Title: SIT4 Serine/threonine-protein phosphatase PP1-1 in Saccharomyces cerevisiae

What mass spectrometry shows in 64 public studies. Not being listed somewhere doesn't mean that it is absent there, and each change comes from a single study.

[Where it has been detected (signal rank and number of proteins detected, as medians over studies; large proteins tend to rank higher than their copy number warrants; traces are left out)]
cultured cells | rank 1400 of 3500 (59 studies, middle half 1100 to 1700)
colonies | rank 1300 of 2500 (1 study)
meiotic cells | rank 1400 of 2600 (1 study)

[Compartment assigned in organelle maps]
cytosol | yeast cells

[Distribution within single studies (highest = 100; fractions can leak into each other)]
fractions of cultured cells: cytosol 100, 1,000 g pellet 27, 3,000 g pellet 27, 12,000 g pellet 24, down to 78,000 g pellet 8

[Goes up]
clarified lysate of Saccharomyces cerevisiae BY4742 cells from log-phase culture; desiccated and rehydrated soluble fraction vs total lysate: 1.7× (n=3)

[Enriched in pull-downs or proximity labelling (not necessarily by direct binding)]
pull-downs from Saccharomyces cerevisiae cell lysates; microcystin-LR beads (rapamycin-treated cells) vs empty beads: 800× (n=3)
pull-downs from Saccharomyces cerevisiae cell lysates; microcystin-LR beads (exponentially growing cells) vs empty beads: 790× (n=3)